## RAB family (rab-14), Caenorhabditis elegans

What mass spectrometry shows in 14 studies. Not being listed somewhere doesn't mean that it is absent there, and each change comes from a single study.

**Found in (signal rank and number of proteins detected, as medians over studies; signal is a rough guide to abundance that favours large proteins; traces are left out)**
• dauer larva	#1400 of 3100 (1 study)
• larva	#1800 of 3300 (1 study)
• whole organism	#2500 of 4800 (4 studies, 2400 to 3000)
• young adult	#2700 of 5200 (2 studies, 2200 to 3200)
• whole animal	#2800 of 5500 (2 studies, 2600 to 3100)
• whole body	#3000 of 5100 (3 studies, 2600 to 3100)

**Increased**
• insoluble protein aggregates from Caenorhabditis elegans; day 6 vs day 0, wild type: 3.4× (n=3)
• whole adult C. elegans worms; day 15 vs day 1 of adulthood, wild type: 2× (n=4)
• whole adult Caenorhabditis elegans worms fed E. coli HT115; adult day 12 vs adult day 2, both control RNAi: 1.6× (n=5)

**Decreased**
• soluble fraction of lysate from non-synchronized hsp-17 deletion Caenorhabditis elegans heated at 37 °C; added Sip1 vs no added chaperone: 1.8× (n=4)